== Drosophila melanogaster CG9248, CG9248, isoform A [Q9VIF2] ==

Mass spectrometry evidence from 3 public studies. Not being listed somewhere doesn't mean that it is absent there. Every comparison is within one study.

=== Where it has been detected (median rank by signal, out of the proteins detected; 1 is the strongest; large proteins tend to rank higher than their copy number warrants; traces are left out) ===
* midgut [no. 180 of 1400 (1 study)]
* S2R+ cells [no. 1200 of 4200 (1 study)]
* whole body [no. 1800 of 3100 (1 study)]